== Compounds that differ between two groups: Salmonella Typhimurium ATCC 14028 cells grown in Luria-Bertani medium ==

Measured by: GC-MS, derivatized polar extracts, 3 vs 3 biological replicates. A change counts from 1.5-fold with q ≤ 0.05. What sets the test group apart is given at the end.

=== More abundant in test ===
Tyrosine: 2.1-fold, 3/3 agree; Putrescine: 2.1-fold, 3/3 agree; Glycine: 2.1-fold, 3/3 agree; Alanine: 2-fold, 3/3 agree; Lysine: 2-fold, 3/3 agree; Serine: 2-fold, 3/3 agree; Urocanic acid: 1.9-fold, 3/3 agree; Glutamic acid: 1.9-fold, 3/3 agree; Cysteine: 1.9-fold, 3/3 agree; Ornithine: 1.8-fold, 3/3 agree; Methionine: 1.7-fold, 3/3 agree; Leucine: 1.7-fold, 3/3 agree.

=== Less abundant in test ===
Pyruvic acid: 9.8-fold, 3/3 agree; Palmitoleic acid: 9.5-fold, 3/3 agree; Glucose 6-phosphate: 9.5-fold, 3/3 agree; 1,3-Diaminopropane: 9.4-fold, 3/3 agree; Malonic acid: 8.9-fold, 3/3 agree; Spermidine: 8.7-fold, 3/3 agree; Dihydroxyacetone phosphate: 8-fold, 3/3 agree; Glycolic acid: 8-fold, 3/3 agree; Fructose: 7.8-fold, 3/3 agree.
Glycerol 3-phosphate: 7.2-fold, 3/3 agree; Glyceraldehyde: 6-fold, 3/3 agree; beta-Alanine: 4.7-fold, 3/3 agree; Oleic acid: 4.3-fold, 3/3 agree; Glycerol: 4.2-fold, 3/3 agree; Phosphoric acid: 3.8-fold, 3/3 agree; Nicotinic acid: 3.6-fold, 3/3 agree; Palmitic acid: 3.5-fold, 3/3 agree.

The two groups: LPM virulence-inducing medium (20 h) vs LB rich medium. Salmonella Typhimurium ATCC 14028 was grown for 20 hours in an acidic, low-magnesium, low-iron minimal medium with glycerol (LPM), which induces the bacterium's virulence programme, and compared with cells grown to exponential phase in rich LB broth. Polar metabolites were extracted and measured by gas chromatography–mass spectrometry after derivatization.

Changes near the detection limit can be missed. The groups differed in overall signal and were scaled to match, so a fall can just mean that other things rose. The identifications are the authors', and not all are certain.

Many amino acids, including glycine, alanine, serine, lysine, glutamic acid and tyrosine, rise about twofold, as does putrescine. Spermidine and 1,3-diaminopropane drop about ninefold, and glycolytic intermediates such as pyruvic acid, glucose 6-phosphate, dihydroxyacetone phosphate and glycerol 3-phosphate fall seven- to tenfold. The LPM cells at 20 hours were likely in stationary phase while the LB cells were growing exponentially, so growth phase contributes to these differences.